## Proteins in the membrane fraction of the human glioblastoma invasive-margin cell line GIN31 [1-398 of 3588]

This patient-derived glioblastoma line was isolated from the tumour's infiltrative edge, identified at surgery by 5-ALA fluorescence. The cells were grown in DMEM with 10% fetal bovine serum. A crude membrane fraction was pelleted at 10,000 g and profiled by label-free SWATH mass spectrometry.

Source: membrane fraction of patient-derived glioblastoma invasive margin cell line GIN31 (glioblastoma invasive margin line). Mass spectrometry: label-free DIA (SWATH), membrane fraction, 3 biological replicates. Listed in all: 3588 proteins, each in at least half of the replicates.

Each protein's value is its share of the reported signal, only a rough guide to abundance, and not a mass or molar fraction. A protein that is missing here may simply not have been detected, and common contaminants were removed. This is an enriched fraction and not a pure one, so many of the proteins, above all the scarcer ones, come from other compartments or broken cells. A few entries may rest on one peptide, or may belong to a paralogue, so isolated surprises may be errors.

{"symbol": "ACTG1", "accession": "P63261", "share (%)": 2.8}
{"symbol": "ANXA2", "accession": "P07355", "share (%)": 1.7}
{"symbol": "GAPDH", "accession": "P04406", "share (%)": 1.5}
{"symbol": "AHNAK", "accession": "Q09666", "share (%)": 1}
{"symbol": "LGALS1", "accession": "P09382", "share (%)": 0.98}
{"symbol": "ALDOA", "accession": "P04075", "share (%)": 0.7}
{"symbol": "NT5E", "accession": "P21589", "share (%)": 0.7}
{"symbol": "PPIA", "accession": "P62937", "share (%)": 0.67}
{"symbol": "TUBB6", "accession": "Q9BUF5", "share (%)": 0.65}
{"symbol": "GNAS", "accession": "Q5JWF2", "share (%)": 0.65}
{"symbol": "SLC25A6", "accession": "P12236", "share (%)": 0.64}
{"symbol": "GNB4", "accession": "Q9HAV0", "share (%)": 0.53}
{"symbol": "RPS27A", "accession": "P62979", "share (%)": 0.51}
{"symbol": "THY1", "accession": "P04216", "share (%)": 0.5}
{"symbol": "VIM", "accession": "P08670", "share (%)": 0.48}
{"symbol": "ABCB6", "accession": "Q9NP58", "share (%)": 0.45}
{"symbol": "EEF1A1", "accession": "P68104", "share (%)": 0.44}
{"symbol": "S100A10", "accession": "P60903", "share (%)": 0.44}
{"symbol": "ANXA5", "accession": "P08758", "share (%)": 0.44}
{"symbol": "ANXA1", "accession": "P04083", "share (%)": 0.43}
{"symbol": "ENO1", "accession": "P06733", "share (%)": 0.43}
{"symbol": "SRC", "accession": "P12931", "share (%)": 0.41}
{"symbol": "DSG2", "accession": "Q14126", "share (%)": 0.41}
{"symbol": "HSP90B1", "accession": "P14625", "share (%)": 0.41}
{"symbol": "CD63", "accession": "P08962", "share (%)": 0.4}
{"symbol": "MYH9", "accession": "P35579", "share (%)": 0.38}
{"symbol": "PKM", "accession": "P14618", "share (%)": 0.37}
{"symbol": "PPIB", "accession": "P23284", "share (%)": 0.36}
{"symbol": "RAB13", "accession": "P51153", "share (%)": 0.35}
{"symbol": "TUBA1C", "accession": "Q9BQE3", "share (%)": 0.35}
{"symbol": "MSN", "accession": "P26038", "share (%)": 0.35}
{"symbol": "ALCAM", "accession": "Q13740", "share (%)": 0.35}
{"symbol": "CFL1", "accession": "P23528", "share (%)": 0.34}
{"symbol": "YWHAE", "accession": "P62258", "share (%)": 0.34}
{"symbol": "CALR", "accession": "P27797", "share (%)": 0.34}
{"symbol": "HSPE1", "accession": "P61604", "share (%)": 0.33}
{"symbol": "HSPA5", "accession": "P11021", "share (%)": 0.33}
{"symbol": "MDH2", "accession": "P40926", "share (%)": 0.32}
{"symbol": "PFN1", "accession": "P07737", "share (%)": 0.31}
{"symbol": "TUBA4A", "accession": "P68366", "share (%)": 0.31}
{"symbol": "LDHA", "accession": "P00338", "share (%)": 0.3}
{"symbol": "ITGA3", "accession": "P26006", "share (%)": 0.29}
{"symbol": "CALU", "accession": "O43852", "share (%)": 0.29}
{"symbol": "CTSD", "accession": "P07339", "share (%)": 0.29}
{"symbol": "TUBB", "accession": "P07437", "share (%)": 0.28}
{"symbol": "PLOD2", "accession": "O00469", "share (%)": 0.28}
{"symbol": "LAMP2", "accession": "P13473", "share (%)": 0.28}
{"symbol": "CD44", "accession": "P16070", "share (%)": 0.28}
{"symbol": "TUBB3", "accession": "Q13509", "share (%)": 0.27}
{"symbol": "HSP90AA1", "accession": "P07900", "share (%)": 0.27}
{"symbol": "RAB15", "accession": "P59190", "share (%)": 0.27}
{"symbol": "RPL27A", "accession": "P46776", "share (%)": 0.27}
{"symbol": "ITGB1", "accession": "P05556", "share (%)": 0.27}
{"symbol": "CAV1", "accession": "Q03135", "share (%)": 0.26}
{"symbol": "RPS16", "accession": "P62249", "share (%)": 0.26}
{"symbol": "LAMP1", "accession": "P11279", "share (%)": 0.26}
{"symbol": "RPS15A", "accession": "P62244", "share (%)": 0.25}
{"symbol": "H2BC12/H2BC12L/H2BC5/…", "accession": "O60814", "share (%)": 0.25}
{"symbol": "MYL9", "accession": "P24844", "share (%)": 0.25}
{"symbol": "CYB5R3", "accession": "P00387", "share (%)": 0.25}
{"symbol": "HSPA8", "accession": "P11142", "share (%)": 0.25}
{"symbol": "CD59", "accession": "P13987", "share (%)": 0.24}
{"symbol": "ACTN4", "accession": "O43707", "share (%)": 0.24}
{"symbol": "EEF2", "accession": "P13639", "share (%)": 0.24}
{"symbol": "YWHAH", "accession": "Q04917", "share (%)": 0.24}
{"symbol": "RPS13", "accession": "P62277", "share (%)": 0.24}
{"symbol": "RPS9", "accession": "P46781", "share (%)": 0.23}
{"symbol": "RPS25", "accession": "P62851", "share (%)": 0.23}
{"symbol": "PRKCSH", "accession": "P14314", "share (%)": 0.22}
{"symbol": "HSPD1", "accession": "P10809", "share (%)": 0.22}
{"symbol": "LRRC59", "accession": "Q96AG4", "share (%)": 0.22}
{"symbol": "RPL4", "accession": "P36578", "share (%)": 0.22}
{"symbol": "RAC1", "accession": "P63000", "share (%)": 0.22}
{"symbol": "H2AX", "accession": "P16104", "share (%)": 0.21}
{"symbol": "RAB7A", "accession": "P51149", "share (%)": 0.21}
{"symbol": "CCT5", "accession": "P48643", "share (%)": 0.21}
{"symbol": "YWHAZ", "accession": "P63104", "share (%)": 0.21}
{"symbol": "HSP90AB1", "accession": "P08238", "share (%)": 0.21}
{"symbol": "RACK1", "accession": "P63244", "share (%)": 0.21}
{"symbol": "RPL6", "accession": "Q02878", "share (%)": 0.21}
{"symbol": "SYPL1", "accession": "Q16563", "share (%)": 0.21}
{"symbol": "ITGB6", "accession": "P18564", "share (%)": 0.2}
{"symbol": "PRDX4", "accession": "Q13162", "share (%)": 0.2}
{"symbol": "RPL27", "accession": "P61353", "share (%)": 0.2}
{"symbol": "RAP1A", "accession": "P62834", "share (%)": 0.2}
{"symbol": "VDAC1", "accession": "P21796", "share (%)": 0.2}
{"symbol": "HSPB1", "accession": "P04792", "share (%)": 0.2}
{"symbol": "ARF4", "accession": "P18085", "share (%)": 0.2}
{"symbol": "ATP5F1A", "accession": "P25705", "share (%)": 0.2}
{"symbol": "P4HB", "accession": "P07237", "share (%)": 0.2}
{"symbol": "SLC25A5", "accession": "P05141", "share (%)": 0.2}
{"symbol": "RPL22", "accession": "P35268", "share (%)": 0.2}
{"symbol": "RPL13A", "accession": "P40429", "share (%)": 0.2}
{"symbol": "RPS3", "accession": "P23396", "share (%)": 0.2}
{"symbol": "CD151", "accession": "P48509", "share (%)": 0.19}
{"symbol": "RPL10A", "accession": "P62906", "share (%)": 0.19}
{"symbol": "GNAI2", "accession": "P04899", "share (%)": 0.19}
{"symbol": "RPS26", "accession": "P62854", "share (%)": 0.19}
{"symbol": "RPS3A", "accession": "P61247", "share (%)": 0.19}
{"symbol": "RPL7A", "accession": "P62424", "share (%)": 0.19}
{"symbol": "RPL34", "accession": "P49207", "share (%)": 0.19}
{"symbol": "PDIA3", "accession": "P30101", "share (%)": 0.18}
{"symbol": "TAGLN2", "accession": "P37802", "share (%)": 0.18}
{"symbol": "EIF4A1", "accession": "P60842", "share (%)": 0.18}
{"symbol": "RPS11", "accession": "P62280", "share (%)": 0.18}
{"symbol": "PRDX2", "accession": "P32119", "share (%)": 0.18}
{"symbol": "RPS18", "accession": "P62269", "share (%)": 0.18}
{"symbol": "RPLP0", "accession": "P05388", "share (%)": 0.18}
{"symbol": "RPS4X", "accession": "P62701", "share (%)": 0.17}
{"symbol": "ATP1A1", "accession": "P05023", "share (%)": 0.17}
{"symbol": "RPL24", "accession": "P83731", "share (%)": 0.17}
{"symbol": "RPL7", "accession": "P18124", "share (%)": 0.17}
{"symbol": "SEPTIN11", "accession": "Q9NVA2", "share (%)": 0.17}
{"symbol": "SLC25A3", "accession": "Q00325", "share (%)": 0.17}
{"symbol": "CAVIN1", "accession": "Q6NZI2", "share (%)": 0.17}
{"symbol": "RPS23", "accession": "P62266", "share (%)": 0.17}
{"symbol": "RPS6", "accession": "P62753", "share (%)": 0.17}
{"symbol": "RPSA", "accession": "P08865", "share (%)": 0.17}
{"symbol": "CANX", "accession": "P27824", "share (%)": 0.16}
{"symbol": "RPL26", "accession": "P61254", "share (%)": 0.16}
{"symbol": "RPL31", "accession": "P62899", "share (%)": 0.16}
{"symbol": "SND1", "accession": "Q7KZF4", "share (%)": 0.16}
{"symbol": "RAB11B", "accession": "Q15907", "share (%)": 0.16}
{"symbol": "APMAP", "accession": "Q9HDC9", "share (%)": 0.16}
{"symbol": "PODXL", "accession": "O00592", "share (%)": 0.16}
{"symbol": "MYDGF", "accession": "Q969H8", "share (%)": 0.16}
{"symbol": "H4C1", "accession": "P62805", "share (%)": 0.16}
{"symbol": "TUBB4B", "accession": "P68371", "share (%)": 0.16}
{"symbol": "BCAP31", "accession": "P51572", "share (%)": 0.16}
{"symbol": "RPL13", "accession": "P26373", "share (%)": 0.16}
{"symbol": "RPL8", "accession": "P62917", "share (%)": 0.15}
{"symbol": "RALA", "accession": "P11233", "share (%)": 0.15}
{"symbol": "RPL18", "accession": "Q07020", "share (%)": 0.15}
{"symbol": "ATP5F1B", "accession": "P06576", "share (%)": 0.15}
{"symbol": "EDIL3", "accession": "O43854", "share (%)": 0.15}
{"symbol": "GNB2", "accession": "P62879", "share (%)": 0.15}
{"symbol": "RPS7", "accession": "P62081", "share (%)": 0.15}
{"symbol": "SEPTIN7", "accession": "Q16181", "share (%)": 0.15}
{"symbol": "RPL12", "accession": "P30050", "share (%)": 0.15}
{"symbol": "RAB5C", "accession": "P51148", "share (%)": 0.15}
{"symbol": "RRAS", "accession": "P10301", "share (%)": 0.15}
{"symbol": "RPL23A", "accession": "P62750", "share (%)": 0.14}
{"symbol": "RPL9", "accession": "P32969", "share (%)": 0.14}
{"symbol": "TAGLN", "accession": "Q01995", "share (%)": 0.14}
{"symbol": "RTN4", "accession": "Q9NQC3", "share (%)": 0.14}
{"symbol": "NME2", "accession": "P22392", "share (%)": 0.14}
{"symbol": "MYL12B/MYL12A", "accession": "O14950", "share (%)": 0.14}
{"symbol": "RPS2", "accession": "P15880", "share (%)": 0.14}
{"symbol": "RHOC", "accession": "P08134", "share (%)": 0.14}
{"symbol": "GANAB", "accession": "Q14697", "share (%)": 0.13}
{"symbol": "RPL35", "accession": "P42766", "share (%)": 0.13}
{"symbol": "COX4I1", "accession": "P13073", "share (%)": 0.13}
{"symbol": "RPL38", "accession": "P63173", "share (%)": 0.13}
{"symbol": "RPL3", "accession": "P39023", "share (%)": 0.13}
{"symbol": "RPN1", "accession": "P04843", "share (%)": 0.13}
{"symbol": "HLA-A", "accession": "P04439", "share (%)": 0.13}
{"symbol": "AHNAK2", "accession": "Q8IVF2", "share (%)": 0.13}
{"symbol": "SEPTIN2", "accession": "Q15019", "share (%)": 0.13}
{"symbol": "RPL35A", "accession": "P18077", "share (%)": 0.13}
{"symbol": "PDIA6", "accession": "Q15084", "share (%)": 0.13}
{"symbol": "RPS20", "accession": "P60866", "share (%)": 0.13}
{"symbol": "H3C1/H3-3A/H3C15", "accession": "P68431", "share (%)": 0.13}
{"symbol": "FLNA", "accession": "P21333", "share (%)": 0.12}
{"symbol": "GNB1", "accession": "P62873", "share (%)": 0.12}
{"symbol": "PDIA4", "accession": "P13667", "share (%)": 0.12}
{"symbol": "HSPA9", "accession": "P38646", "share (%)": 0.12}
{"symbol": "RPL14", "accession": "P50914", "share (%)": 0.12}
{"symbol": "EIF5A", "accession": "P63241", "share (%)": 0.12}
{"symbol": "RPL23", "accession": "P62829", "share (%)": 0.12}
{"symbol": "CS", "accession": "O75390", "share (%)": 0.12}
{"symbol": "ZC3HAV1", "accession": "Q7Z2W4", "share (%)": 0.12}
{"symbol": "RPL28", "accession": "P46779", "share (%)": 0.12}
{"symbol": "RPL11", "accession": "P62913", "share (%)": 0.12}
{"symbol": "RPL30", "accession": "P62888", "share (%)": 0.12}
{"symbol": "TM9SF4", "accession": "Q92544", "share (%)": 0.12}
{"symbol": "BSG", "accession": "P35613", "share (%)": 0.12}
{"symbol": "RPL10", "accession": "P27635", "share (%)": 0.12}
{"symbol": "DDOST", "accession": "P39656", "share (%)": 0.11}
{"symbol": "RPS28", "accession": "P62857", "share (%)": 0.11}
{"symbol": "H1-4", "accession": "P10412", "share (%)": 0.11}
{"symbol": "MYL6", "accession": "P60660", "share (%)": 0.11}
{"symbol": "VDAC2", "accession": "P45880", "share (%)": 0.11}
{"symbol": "H1-1", "accession": "Q02539", "share (%)": 0.11}
{"symbol": "H1-5", "accession": "P16401", "share (%)": 0.11}
{"symbol": "SOD2", "accession": "P04179", "share (%)": 0.11}
{"symbol": "CSPG4", "accession": "Q6UVK1", "share (%)": 0.11}
{"symbol": "SERPINH1", "accession": "P50454", "share (%)": 0.11}
{"symbol": "CTSB", "accession": "P07858", "share (%)": 0.11}
{"symbol": "RPS10", "accession": "P46783", "share (%)": 0.11}
{"symbol": "MYADM", "accession": "Q96S97", "share (%)": 0.11}
{"symbol": "FAU", "accession": "P62861", "share (%)": 0.11}
{"symbol": "TPT1", "accession": "P13693", "share (%)": 0.11}
{"symbol": "RPS8", "accession": "P62241", "share (%)": 0.11}
{"symbol": "RPL21", "accession": "P46778", "share (%)": 0.11}
{"symbol": "ANXA6", "accession": "P08133", "share (%)": 0.11}
{"symbol": "GPC4", "accession": "O75487", "share (%)": 0.1}
{"symbol": "RAB2A", "accession": "P61019", "share (%)": 0.1}
{"symbol": "CDC42", "accession": "P60953", "share (%)": 0.1}
{"symbol": "RPS14", "accession": "P62263", "share (%)": 0.1}
{"symbol": "GLS", "accession": "O94925", "share (%)": 0.1}
{"symbol": "RPL17", "accession": "P18621", "share (%)": 0.1}
{"symbol": "PCBP2", "accession": "Q15366", "share (%)": 0.1}
{"symbol": "CYCS", "accession": "P99999", "share (%)": 0.1}
{"symbol": "IKBIP", "accession": "Q70UQ0", "share (%)": 0.1}
{"symbol": "RPN2", "accession": "P04844", "share (%)": 0.099}
{"symbol": "SSBP1", "accession": "Q04837", "share (%)": 0.099}
{"symbol": "PTBP1", "accession": "P26599", "share (%)": 0.099}
{"symbol": "RPL15", "accession": "P61313", "share (%)": 0.098}
{"symbol": "HNRNPA2B1", "accession": "P22626", "share (%)": 0.096}
{"symbol": "RPS19", "accession": "P39019", "share (%)": 0.096}
{"symbol": "CKAP4", "accession": "Q07065", "share (%)": 0.094}
{"symbol": "STOM", "accession": "P27105", "share (%)": 0.094}
{"symbol": "HNRNPA1", "accession": "P09651", "share (%)": 0.093}
{"symbol": "CALD1", "accession": "Q05682", "share (%)": 0.093}
{"symbol": "TPM4", "accession": "P67936", "share (%)": 0.092}
{"symbol": "SCP2", "accession": "P22307", "share (%)": 0.091}
{"symbol": "RPS21", "accession": "P63220", "share (%)": 0.09}
{"symbol": "PTTG1IP", "accession": "P53801", "share (%)": 0.09}
{"symbol": "PHB1", "accession": "P35232", "share (%)": 0.09}
{"symbol": "SURF4", "accession": "O15260", "share (%)": 0.089}
{"symbol": "COX6C", "accession": "P09669", "share (%)": 0.089}
{"symbol": "CPNE3", "accession": "O75131", "share (%)": 0.089}
{"symbol": "RPS5", "accession": "P46782", "share (%)": 0.089}
{"symbol": "RTN3", "accession": "O95197", "share (%)": 0.089}
{"symbol": "RPL19", "accession": "P84098", "share (%)": 0.088}
{"symbol": "RCN1", "accession": "Q15293", "share (%)": 0.088}
{"symbol": "ARF6", "accession": "P62330", "share (%)": 0.088}
{"symbol": "ACTN1", "accession": "P12814", "share (%)": 0.088}
{"symbol": "PRDX3", "accession": "P30048", "share (%)": 0.087}
{"symbol": "CLIC1", "accession": "O00299", "share (%)": 0.087}
{"symbol": "RPL32", "accession": "P62910", "share (%)": 0.087}
{"symbol": "TXNDC5", "accession": "Q8NBS9", "share (%)": 0.087}
{"symbol": "NCEH1", "accession": "Q6PIU2", "share (%)": 0.087}
{"symbol": "MME", "accession": "P08473", "share (%)": 0.086}
{"symbol": "FLNC", "accession": "Q14315", "share (%)": 0.085}
{"symbol": "HNRNPK", "accession": "P61978", "share (%)": 0.084}
{"symbol": "SEC61A1", "accession": "P61619", "share (%)": 0.084}
{"symbol": "CHID1", "accession": "Q9BWS9", "share (%)": 0.084}
{"symbol": "TPI1", "accession": "P60174", "share (%)": 0.083}
{"symbol": "TPM3", "accession": "P06753", "share (%)": 0.083}
{"symbol": "RAB1A", "accession": "P62820", "share (%)": 0.083}
{"symbol": "YWHAG", "accession": "P61981", "share (%)": 0.083}
{"symbol": "HM13", "accession": "Q8TCT9", "share (%)": 0.082}
{"symbol": "NCAM1", "accession": "P13591", "share (%)": 0.082}
{"symbol": "PLOD3", "accession": "O60568", "share (%)": 0.081}
{"symbol": "HNRNPM", "accession": "P52272", "share (%)": 0.08}
{"symbol": "TFRC", "accession": "P02786", "share (%)": 0.079}
{"symbol": "RPL5", "accession": "P46777", "share (%)": 0.079}
{"symbol": "SSR4", "accession": "P51571", "share (%)": 0.079}
{"symbol": "HNRNPC", "accession": "P07910", "share (%)": 0.079}
{"symbol": "SSR1", "accession": "P43307", "share (%)": 0.078}
{"symbol": "DTYMK", "accession": "P23919", "share (%)": 0.078}
{"symbol": "CAND1", "accession": "Q86VP6", "share (%)": 0.078}
{"symbol": "PGK1", "accession": "P00558", "share (%)": 0.077}
{"symbol": "RPS12", "accession": "P25398", "share (%)": 0.077}
{"symbol": "HSD17B12", "accession": "Q53GQ0", "share (%)": 0.077}
{"symbol": "H2AC4/H2AC25/H2AC6", "accession": "P04908", "share (%)": 0.077}
{"symbol": "ARL6IP5", "accession": "O75915", "share (%)": 0.077}
{"symbol": "C4A", "accession": "P0C0L4", "share (%)": 0.076}
{"symbol": "CD47", "accession": "Q08722", "share (%)": 0.075}
{"symbol": "SYNCRIP", "accession": "O60506", "share (%)": 0.074}
{"symbol": "NPM1", "accession": "P06748", "share (%)": 0.074}
{"symbol": "SCARB2", "accession": "Q14108", "share (%)": 0.073}
{"symbol": "EIF4A3", "accession": "P38919", "share (%)": 0.073}
{"symbol": "GNA11", "accession": "P29992", "share (%)": 0.073}
{"symbol": "NAP1L1", "accession": "P55209", "share (%)": 0.072}
{"symbol": "LMAN2", "accession": "Q12907", "share (%)": 0.072}
{"symbol": "RPL18A", "accession": "Q02543", "share (%)": 0.072}
{"symbol": "RPL36", "accession": "Q9Y3U8", "share (%)": 0.072}
{"symbol": "TMED10", "accession": "P49755", "share (%)": 0.071}
{"symbol": "BTN2A1", "accession": "Q7KYR7", "share (%)": 0.071}
{"symbol": "RHOA", "accession": "P61586", "share (%)": 0.071}
{"symbol": "H3-7", "accession": "Q5TEC6", "share (%)": 0.071}
{"symbol": "FAM3C", "accession": "Q92520", "share (%)": 0.071}
{"symbol": "ARL8B", "accession": "Q9NVJ2", "share (%)": 0.071}
{"symbol": "CLTC", "accession": "Q00610", "share (%)": 0.07}
{"symbol": "PHB2", "accession": "Q99623", "share (%)": 0.07}
{"symbol": "CTNNA1", "accession": "P35221", "share (%)": 0.07}
{"symbol": "SEC22B", "accession": "O75396", "share (%)": 0.069}
{"symbol": "COMT", "accession": "P21964", "share (%)": 0.069}
{"symbol": "PLP2", "accession": "Q04941", "share (%)": 0.069}
{"symbol": "HNRNPD", "accession": "Q14103", "share (%)": 0.069}
{"symbol": "RPS27", "accession": "P42677", "share (%)": 0.069}
{"symbol": "DSTN", "accession": "P60981", "share (%)": 0.069}
{"symbol": "MMP14", "accession": "P50281", "share (%)": 0.068}
{"symbol": "DOCK7", "accession": "Q96N67", "share (%)": 0.068}
{"symbol": "RPS15", "accession": "P62841", "share (%)": 0.068}
{"symbol": "RAB32", "accession": "Q13637", "share (%)": 0.068}
{"symbol": "GOT2", "accession": "P00505", "share (%)": 0.068}
{"symbol": "VDAC3", "accession": "Q9Y277", "share (%)": 0.067}
{"symbol": "MET", "accession": "P08581", "share (%)": 0.067}
{"symbol": "SCAMP2", "accession": "O15127", "share (%)": 0.067}
{"symbol": "SEPTIN8", "accession": "Q92599", "share (%)": 0.067}
{"symbol": "MAP4", "accession": "P27816", "share (%)": 0.066}
{"symbol": "ACAT1", "accession": "P24752", "share (%)": 0.066}
{"symbol": "PRDX1", "accession": "Q06830", "share (%)": 0.066}
{"symbol": "MT-CO2", "accession": "P00403", "share (%)": 0.066}
{"symbol": "WDR1", "accession": "O75083", "share (%)": 0.066}
{"symbol": "LGALS3", "accession": "P17931", "share (%)": 0.066}
{"symbol": "ERP29", "accession": "P30040", "share (%)": 0.065}
{"symbol": "CTNNB1", "accession": "P35222", "share (%)": 0.065}
{"symbol": "LDHB", "accession": "P07195", "share (%)": 0.064}
{"symbol": "ATP5PO", "accession": "P48047", "share (%)": 0.063}
{"symbol": "MYOF", "accession": "Q9NZM1", "share (%)": 0.063}
{"symbol": "ANXA4", "accession": "P09525", "share (%)": 0.063}
{"symbol": "RAN", "accession": "P62826", "share (%)": 0.063}
{"symbol": "PGRMC2", "accession": "O15173", "share (%)": 0.063}
{"symbol": "CD9", "accession": "P21926", "share (%)": 0.062}
{"symbol": "RAB6A", "accession": "P20340", "share (%)": 0.062}
{"symbol": "YBX1", "accession": "P67809", "share (%)": 0.062}
{"symbol": "C1QBP", "accession": "Q07021", "share (%)": 0.062}
{"symbol": "RRBP1", "accession": "Q9P2E9", "share (%)": 0.062}
{"symbol": "LMAN1", "accession": "P49257", "share (%)": 0.062}
{"symbol": "HNRNPR", "accession": "O43390", "share (%)": 0.062}
{"symbol": "ATP2B4", "accession": "P23634", "share (%)": 0.062}
{"symbol": "ETFA", "accession": "P13804", "share (%)": 0.062}
{"symbol": "DLD", "accession": "P09622", "share (%)": 0.061}
{"symbol": "PABPC4", "accession": "Q13310", "share (%)": 0.061}
{"symbol": "PABPC1", "accession": "P11940", "share (%)": 0.061}
{"symbol": "CRYAB", "accession": "P02511", "share (%)": 0.061}
{"symbol": "PVR", "accession": "P15151", "share (%)": 0.061}
{"symbol": "ADGRE5", "accession": "P48960", "share (%)": 0.06}
{"symbol": "STEAP3", "accession": "Q658P3", "share (%)": 0.06}
{"symbol": "ATP1B3", "accession": "P54709", "share (%)": 0.059}
{"symbol": "IGF2R", "accession": "P11717", "share (%)": 0.059}
{"symbol": "HK1", "accession": "P19367", "share (%)": 0.059}
{"symbol": "TMED5", "accession": "Q9Y3A6", "share (%)": 0.059}
{"symbol": "VCP", "accession": "P55072", "share (%)": 0.059}
{"symbol": "THBS1", "accession": "P07996", "share (%)": 0.058}
{"symbol": "REEP5", "accession": "Q00765", "share (%)": 0.058}
{"symbol": "EZR", "accession": "P15311", "share (%)": 0.058}
{"symbol": "SDCBP", "accession": "O00560", "share (%)": 0.058}
{"symbol": "GATD3", "accession": "P0DPI2", "share (%)": 0.058}
{"symbol": "ACADVL", "accession": "P49748", "share (%)": 0.057}
{"symbol": "GNAI3", "accession": "P08754", "share (%)": 0.057}
{"symbol": "CNN2", "accession": "Q99439", "share (%)": 0.056}
{"symbol": "RPL29", "accession": "P47914", "share (%)": 0.056}
{"symbol": "EPDR1", "accession": "Q9UM22", "share (%)": 0.056}
{"symbol": "ATAD3A", "accession": "Q9NVI7", "share (%)": 0.056}
{"symbol": "ESYT1", "accession": "Q9BSJ8", "share (%)": 0.055}
{"symbol": "LRP1", "accession": "Q07954", "share (%)": 0.055}
{"symbol": "HADHA", "accession": "P40939", "share (%)": 0.055}
{"symbol": "HSPA1A/HSPA1B", "accession": "P0DMV8", "share (%)": 0.055}
{"symbol": "FH", "accession": "P07954", "share (%)": 0.055}
{"symbol": "ATP5MG", "accession": "O75964", "share (%)": 0.055}
{"symbol": "ERLIN2", "accession": "O94905", "share (%)": 0.055}
{"symbol": "TMEM43", "accession": "Q9BTV4", "share (%)": 0.055}
{"symbol": "STT3A", "accession": "P46977", "share (%)": 0.055}
{"symbol": "TUFM", "accession": "P49411", "share (%)": 0.054}
{"symbol": "FKBP10", "accession": "Q96AY3", "share (%)": 0.054}
{"symbol": "DLST", "accession": "P36957", "share (%)": 0.054}
{"symbol": "RAB14", "accession": "P61106", "share (%)": 0.054}
{"symbol": "CNN3", "accession": "Q15417", "share (%)": 0.054}
{"symbol": "VAT1", "accession": "Q99536", "share (%)": 0.054}
{"symbol": "KHDRBS3", "accession": "O75525", "share (%)": 0.054}
{"symbol": "PA2G4", "accession": "Q9UQ80", "share (%)": 0.054}
{"symbol": "TMED9", "accession": "Q9BVK6", "share (%)": 0.054}
{"symbol": "COLGALT1", "accession": "Q8NBJ5", "share (%)": 0.054}
{"symbol": "KRAS", "accession": "P01116", "share (%)": 0.054}
{"symbol": "NPTN", "accession": "Q9Y639", "share (%)": 0.054}
{"symbol": "TACO1", "accession": "Q9BSH4", "share (%)": 0.053}
{"symbol": "ASPH", "accession": "Q12797", "share (%)": 0.053}
{"symbol": "IQGAP1", "accession": "P46940", "share (%)": 0.053}
{"symbol": "PRNP", "accession": "P04156", "share (%)": 0.053}
{"symbol": "CSTB", "accession": "P04080", "share (%)": 0.053}
{"symbol": "EMC1", "accession": "Q8N766", "share (%)": 0.053}
{"symbol": "U2SURP", "accession": "O15042", "share (%)": 0.053}
{"symbol": "EHD2", "accession": "Q9NZN4", "share (%)": 0.053}
{"symbol": "UQCRC1", "accession": "P31930", "share (%)": 0.053}
{"symbol": "HNRNPU", "accession": "Q00839", "share (%)": 0.053}
{"symbol": "CORO1C", "accession": "Q9ULV4", "share (%)": 0.052}
{"symbol": "RAB35", "accession": "Q15286", "share (%)": 0.052}
{"symbol": "QARS1", "accession": "P47897", "share (%)": 0.052}
{"symbol": "CD81", "accession": "P60033", "share (%)": 0.052}
{"symbol": "PTPN9", "accession": "P43378", "share (%)": 0.052}
{"symbol": "ATL3", "accession": "Q6DD88", "share (%)": 0.051}
{"symbol": "MGST3", "accession": "O14880", "share (%)": 0.051}
{"symbol": "POR", "accession": "P16435", "share (%)": 0.051}
{"symbol": "POFUT1", "accession": "Q9H488", "share (%)": 0.051}
{"symbol": "FKBP9", "accession": "O95302", "share (%)": 0.051}
{"symbol": "TSPO", "accession": "P30536", "share (%)": 0.051}
{"symbol": "RPS17", "accession": "P08708", "share (%)": 0.051}
{"symbol": "ARPC2", "accession": "O15144", "share (%)": 0.051}
{"symbol": "ANXA11", "accession": "P50995", "share (%)": 0.051}
{"symbol": "CD82", "accession": "P27701", "share (%)": 0.051}
{"symbol": "VAMP3", "accession": "Q15836", "share (%)": 0.05}
{"symbol": "RECQL", "accession": "P46063", "share (%)": 0.05}
{"symbol": "RPS24", "accession": "P62847", "share (%)": 0.05}
{"symbol": "CCN1", "accession": "O00622", "share (%)": 0.05}
{"symbol": "RHOB", "accession": "P62745", "share (%)": 0.049}
{"symbol": "PARK7", "accession": "Q99497", "share (%)": 0.049}
{"symbol": "RRAS2", "accession": "P62070", "share (%)": 0.049}
{"symbol": "HMGB1", "accession": "P09429", "share (%)": 0.049}
{"symbol": "EPHA2", "accession": "P29317", "share (%)": 0.049}
{"symbol": "GNS", "accession": "P15586", "share (%)": 0.049}
{"symbol": "CAPZA2", "accession": "P47755", "share (%)": 0.049}
{"symbol": "SFPQ", "accession": "P23246", "share (%)": 0.049}
{"symbol": "FKBP1A", "accession": "P62942", "share (%)": 0.048}

Cell-surface glycoproteins rank high here, including the ecto-5'-nucleotidase NT5E (CD73), THY1, CD44, ALCAM (CD166), desmoglein-2 and integrin alpha-3. Lysosomal and endosomal membrane proteins such as CD63 and LAMP2 are also prominent.